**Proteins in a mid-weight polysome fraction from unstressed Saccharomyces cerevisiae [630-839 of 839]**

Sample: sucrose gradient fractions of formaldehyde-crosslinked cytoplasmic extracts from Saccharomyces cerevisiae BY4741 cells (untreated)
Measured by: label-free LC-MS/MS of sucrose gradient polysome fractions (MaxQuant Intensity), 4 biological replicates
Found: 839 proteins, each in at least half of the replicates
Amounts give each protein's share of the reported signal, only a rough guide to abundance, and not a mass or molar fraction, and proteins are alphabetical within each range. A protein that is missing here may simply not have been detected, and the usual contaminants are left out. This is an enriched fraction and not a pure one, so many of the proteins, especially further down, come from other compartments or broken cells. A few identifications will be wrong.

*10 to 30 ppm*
symbol	name	annotated_in
ARO3	Phospho-2-dehydro-3-deoxyheptonate aldolase, phenylalanine-inhibited	
CAF20	Cap-associated protein CAF20	cytoplasm
CAR2	Ornithine aminotransferase	cytoplasm
COR1	Cytochrome b-c1 complex subunit 1, mitochondrial	mitochondrion
CPA1	Carbamoyl phosphate synthase arginine-specific small chain	cytoplasm
DST1	Transcription elongation factor S-II	nucleus
EHT1	Medium-chain fatty acid ethyl ester synthase/esterase 2	
ELP3	Elongator complex protein 3	cytoplasm and nucleus
EMP47	Protein EMP47	Golgi and endoplasmic reticulum
ERB1	Ribosome biogenesis protein ERB1	nucleus and nucleolus
ERG11	Lanosterol 14-alpha demethylase CYP51	endoplasmic reticulum
ERV25	Endoplasmic reticulum vesicle protein 25	endoplasmic reticulum and Golgi
FPR3	Peptidyl-prolyl cis-trans isomerase	nucleus and nucleolus
GCD6	Translation initiation factor eIF2B subunit epsilon	cytoplasm and cytosol
GET3	ATPase GET3	cytoplasm and endoplasmic reticulum
GET4	Golgi to ER traffic protein 4	cytoplasm
GRE2	NADPH-dependent methylglyoxal reductase GRE2	cytoplasm and nucleus
GRX3	Monothiol glutaredoxin-3	
GSH2	Glutathione synthetase GSH2	
HEM2	Delta-aminolevulinic acid dehydratase	
HIS3	Imidazoleglycerol-phosphate dehydratase	
HNT1	Adenosine 5'-monophosphoramidase HNT1	
HXT3	Low-affinity glucose transporter HXT3	membrane
IPI3	Pre-rRNA-processing protein IPI3	nucleus
LAP2	Leucine aminopeptidase 2	cytoplasm and nucleus
LEM3	Phospholipid-transporting ATPase accessory subunit LEM3	cell membrane
LSM2	LSM complex subunit LSM2	nucleus and nucleolus
LYS1	Saccharopine dehydrogenase [NAD(+), L-lysine-forming]	peroxisome
MET7	Folylpolyglutamate synthase	mitochondrion and cytoplasm
MNN11	Probable alpha-1,6-mannosyltransferase MNN11	Golgi
MSH4	MutS protein homolog 4	
NAN1	NET1-associated nuclear protein 1	nucleus and nucleolus
NFS1	Cysteine desulfurase, mitochondrial	mitochondrion
NOG2	Nucleolar GTP-binding protein 2	nucleus and nucleolus
NOP1	rRNA 2'-O-methyltransferase fibrillarin	nucleus and nucleolus
NOP58	Nucleolar protein 58	nucleus and nucleolus
PHO13	4-nitrophenylphosphatase	
PRS1	Ribose-phosphate pyrophosphokinase 1	cytoplasm
PTM1	Membrane protein PTM1	Golgi and early endosome membrane
PUP1	Proteasome subunit beta type-2	cytoplasm and nucleus
RAT1	5'-3' exoribonuclease 2	nucleus
RIX7	Ribosome biogenesis ATPase RIX7	nucleus and nucleolus
RPA49	DNA-directed RNA polymerase I subunit RPA49	nucleus and nucleolus
RPB8	DNA-directed RNA polymerases I, II, and III subunit RPABC3	nucleus
RPL4A	Large ribosomal subunit protein uL4A	cytoplasm and nucleus
RPN12	26S proteasome regulatory subunit RPN12	
RPN8	26S proteasome regulatory subunit RPN8	
RPT4	26S proteasome subunit RPT4	
SEC61	Protein transport protein SEC61	endoplasmic reticulum
SEC7	ADP-ribosylation factor guanine nucleotide-exchange factor SEC7	cytoplasm and Golgi
SLF1	Protein SLF1	
SNF4	5'-AMP-activated protein kinase subunit gamma	nucleus and cytoplasm
SXM1	Importin beta SMX1	cytoplasm and nucleus
TRP3	Multifunctional tryptophan biosynthesis protein	
TUB1	Tubulin alpha-1 chain	cytoplasm and cytoskeleton
TVP18	Golgi apparatus membrane protein TVP18	Golgi
UBP6	Ubiquitin carboxyl-terminal hydrolase 6	
VAC8	Vacuolar protein 8	vacuole
VIP1	Inositol hexakisphosphate and diphosphoinositol-pentakisphosphate kinase	cytoplasm and cytoskeleton
YCR090C	UPF0587 protein YCR090C	
YLR419W	Putative ATP-dependent RNA helicase YLR419W	cytoplasm
YNL108C	Uncharacterized protein YNL108C	

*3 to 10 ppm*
gene	description	annotated_in
ABP140	tRNA(Thr) (cytosine(32)-N(3))-methyltransferase	cytoplasm and cytoskeleton
AIM9	Altered inheritance of mitochondria protein 9, mitochondrial	mitochondrion
AMD1	AMP deaminase	
APE1	Vacuolar aminopeptidase 1	vacuole
ARG7	Arginine biosynthesis bifunctional protein ArgJ, mitochondrial	mitochondrion
ARO7	Chorismate mutase	cytoplasm
ARP2	Actin-related protein 2	cytoplasm and cytoskeleton
AVT7	Vacuolar amino acid transporter 7	vacuole
BCH1	Protein BCH1	Golgi
BCY1	cAMP-dependent protein kinase regulatory subunit	cytoplasm and nucleus
CAF16	CCR4-associated factor 16	cytoplasm and nucleus
CBF5	H/ACA ribonucleoprotein complex subunit CBF5	nucleus and nucleolus
CBR1	NADH-cytochrome b5 reductase 1	mitochondrion
CCS1	Superoxide dismutase 1 copper chaperone	cytoplasm and mitochondrion
CKA2	Casein kinase II subunit alpha'	
COY1	Protein CASP	Golgi
CPS1	Carboxypeptidase S	vacuole
CSE1	Importin alpha re-exporter	cytoplasm and nucleus
DOA1	Protein DOA1	nucleus and cytoplasm
DOG1/DOG2	2-deoxyglucose-6-phosphate phosphatase 1	
ECM29	Proteasome component ECM29	cytoplasm and nucleus
ECM32	Putative ATP-dependent RNA helicase ECM32	cytoplasm
EMI2	Putative glucokinase-2	cytoplasm
EMW1	Essential for maintenance of the cell wall protein 1	cytoplasm and nucleus
FCY1	Cytosine deaminase	cytoplasm and nucleus
FOL2	GTP cyclohydrolase 1	
GAS1	1,3-beta-glucanosyltransferase GAS1	cell membrane and secreted
GCD7	Translation initiation factor eIF2B subunit beta	cytoplasm and cytosol
GCV1	Aminomethyltransferase, mitochondrial	mitochondrion
GCV3	Glycine cleavage system H protein, mitochondrial	mitochondrion
GGA2	ADP-ribosylation factor-binding protein GGA2	Golgi
GPX2	Glutathione peroxidase-like peroxiredoxin 2	cytoplasm and nucleus
GSF2	Glucose-signaling factor 2	endoplasmic reticulum
HCR1	Eukaryotic translation initiation factor 3 subunit J	cytoplasm
HEM1	5-aminolevulinate synthase, mitochondrial	mitochondrion
HGH1	Protein HGH1	
HOC1	Putative glycosyltransferase HOC1	Golgi
HSP12	12 kDa heat shock protein	
IDP3/IDP2	Isocitrate dehydrogenase [NADP]	
KAP104	Importin subunit beta-2	cytoplasm and nucleus
LSP1	Sphingolipid long chain base-responsive protein LSP1	cytoplasm and cell cortex
LYS4	Homoaconitase, mitochondrial	mitochondrion
MDH3	Malate dehydrogenase, peroxisomal	peroxisome
MEU1	S-methyl-5'-thioadenosine phosphorylase	cytoplasm and nucleus
MGM101	Mitochondrial genome maintenance protein MGM101	mitochondrion
MNN1	Alpha-1,3-mannosyltransferase MNN1	Golgi
MNN2	Alpha-1,2-mannosyltransferase MNN2	Golgi
MOT2	General negative regulator of transcription subunit 4	cytoplasm and nucleus
MRI1	Methylthioribose-1-phosphate isomerase	cytoplasm and nucleus
MTD1	Methylenetetrahydrofolate dehydrogenase [NAD(+)]	cytoplasm and nucleus
NAB6	RNA-binding protein NAB6	cytoplasm
NIP7	60S ribosome subunit biogenesis protein NIP7	cytoplasm and nucleus
NIT3	Omega-amidase NIT3	
NOP7	Pescadillo homolog	nucleus and nucleolus
NPA3	GPN-loop GTPase 1	cytoplasm
NSA1	Ribosome biogenesis protein NSA1	nucleus and nucleolus
NTH1	Cytosolic neutral trehalase	cytoplasm
PET9	ADP,ATP carrier protein 2	mitochondrion
PHO3	Constitutive acid phosphatase	
PHO90	Low-affinity phosphate transporter PHO90	membrane
PRD1	Saccharolysin	cytoplasm
PRE4	Proteasome subunit beta type-7	cytoplasm and nucleus
PRO1	Glutamate 5-kinase	cytoplasm
PSE1	Importin subunit beta-3	cytoplasm and nucleus
PTC2	Protein phosphatase 2C homolog 2	nucleus and cytoplasm
PUF6	Pumilio homology domain family member 6	bud tip and nucleus
PUP2	Proteasome subunit alpha type-5	cytoplasm and nucleus
PWP1	Periodic tryptophan protein 1	
PYC2	Pyruvate carboxylase 2	cytoplasm
QNS1	Glutamine-dependent NAD(+) synthetase	
QRI1	UDP-N-acetylglucosamine pyrophosphorylase	cytoplasm
RAD23	UV excision repair protein RAD23	nucleus and cytoplasm
RFC3	Replication factor C subunit 3	nucleus
RIX1	Pre-rRNA-processing protein RIX1	nucleus
RLP24	Ribosome biogenesis protein RLP24	cytoplasm and nucleus
RLP7	Ribosome biogenesis protein RLP7	nucleus and nucleolus
RPC19	DNA-directed RNA polymerases I and III subunit RPAC2	nucleus and nucleolus
RPC82	DNA-directed RNA polymerase III subunit RPC3	cytoplasm and nucleus
RPF1	Ribosome production factor 1	nucleus and nucleolus
RPF2	Ribosome biogenesis protein RPF2	nucleus and nucleolus
RQC2	Ribosome quality control complex subunit 2	cytoplasm
RSP5	E3 ubiquitin-protein ligase RSP5	cytoplasm and nucleus
RTG2	Retrograde regulation protein 2	
SCS2	Vesicle-associated membrane protein-associated protein SCS2	endoplasmic reticulum and nucleus
SCS7	Ceramide very long chain fatty acid hydroxylase SCS7	endoplasmic reticulum
SCW4	Probable family 17 glucosidase SCW4	secreted and cell wall
SEC13	Protein transport protein SEC13	cytoplasmic vesicle and copii-coated vesicle membrane
SFB3	SED5-binding protein 3	cytoplasm and Golgi
SPT16	FACT complex subunit SPT16	nucleus and chromosome
SQT1	Ribosome assembly protein SQT1	
SRP1	Importin subunit alpha	cytoplasm and perinuclear region
SRP68	Signal recognition particle subunit SRP68	cytoplasm and nucleus
SRP72	Signal recognition particle subunit SRP72	cytoplasm and endoplasmic reticulum
SRV2	Adenylyl cyclase-associated protein	cytoplasm and cytoskeleton
STE4	Guanine nucleotide-binding protein subunit beta	
STT3	Dolichyl-diphosphooligosaccharide--protein glycosyltransferase subunit STT3	endoplasmic reticulum
SVF1	Ceramide-binding protein SVF1	Golgi and endoplasmic reticulum
TPS3	Trehalose synthase complex regulatory subunit TPS3	cytoplasm
TRM11	tRNA (guanine(10)-N(2))-methyltransferase	cytoplasm
TRM82	tRNA (guanine-N(7)-)-methyltransferase non-catalytic subunit TRM82	nucleus
TRS31	Trafficking protein particle complex subunit 31	Golgi and endoplasmic reticulum
TUP1	General transcriptional corepressor TUP1	nucleus
TY1B-MR1/TY1B-BL	Transposon Ty1-MR1 Gag-Pol polyprotein	cytoplasm and nucleus
URA6	Uridylate kinase	cytoplasm and nucleus
UTP10	U3 small nucleolar RNA-associated protein 10	nucleus and nucleolus
VPS21	Vacuolar protein sorting-associated protein 21	endosome membrane and mitochondrion
YBL036C	Pyridoxal phosphate homeostasis protein	cytoplasm and nucleus
YBL055C	Deoxyribonuclease Tat-D	cytoplasm
YCR051W	Ankyrin repeat-containing protein YCR051W	
YGR210C	Uncharacterized GTP-binding protein YGR210C	
YKT6	Synaptobrevin homolog YKT6	cell membrane
YMR027W	Damage-control phosphatase YMR027W	
YOL057W	Probable dipeptidyl peptidase 3	cytoplasm
YOL098C	Uncharacterized protein YOL098C	

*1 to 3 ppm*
symbol	description	annotated_in
ACO2	Homocitrate dehydratase, mitochondrial	mitochondrion
ARC18	Actin-related protein 2/3 complex subunit 3	cytoplasm and cytoskeleton
ARI1	NADPH-dependent aldehyde reductase ARI1	cytoplasm and nucleus
ASF1	Histone chaperone ASF1	nucleus
BCP1	Protein BCP1	cytoplasm and nucleus
CDC12	Cell division control protein 12	membrane and bud neck
CIC1	Proteasome-interacting protein CIC1	nucleus and nucleolus
CIT2	Citrate synthase, peroxisomal	cytoplasm and peroxisome
CSL4	Exosome complex component CSL4	cytoplasm and nucleus
CUE5	Ubiquitin-binding protein CUE5	cytoplasm
DBP9	ATP-dependent RNA helicase DBP9	nucleus and nucleolus
ENP1	Essential nuclear protein 1	cytoplasm and nucleus
ERV46	ER-derived vesicles protein ERV46	endoplasmic reticulum and Golgi
GAD1	Glutamate decarboxylase	
GCN3	Translation initiation factor eIF2B subunit alpha	cytoplasm and cytosol
HPM1	Histidine protein methyltransferase 1	cytoplasm and nucleus
HSP10	10 kDa heat shock protein, mitochondrial	mitochondrion
IKI1	Elongator complex protein 5	cytoplasm and nucleus
MET22	3'(2'),5'-bisphosphate nucleotidase	cytoplasm and nucleus
MTR4	ATP-dependent RNA helicase DOB1	nucleus
NOP2	25S rRNA (cytosine(2870)-C(5))-methyltransferase	nucleus and nucleolus
PNP1	Purine nucleoside phosphorylase	
PPX1	Polyphosphatase	
RPL31B	Large ribosomal subunit protein eL31B	cytoplasm
RPN13	26S proteasome regulatory subunit RPN13	cytoplasm and nucleus
SER2	Phosphoserine phosphatase	
SER3	D-3-phosphoglycerate dehydrogenase 1	
SFH5	Phosphatidylinositol transfer protein SFH5	cytoplasm and endoplasmic reticulum
SLA2	Protein SLA2	cell membrane and cytoplasm
TRM3	tRNA (guanosine(18)-2'-O)-methyltransferase	cytoplasm
TUM1	Thiosulfate sulfurtransferase TUM1	mitochondrion and cytoplasm
UBC1	Ubiquitin-conjugating enzyme E2 1	
YTM1	Ribosome biogenesis protein YTM1	nucleus and nucleolus

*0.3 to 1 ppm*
gene	description	annotated_in
YFR006W	Uncharacterized peptidase YFR006W	membrane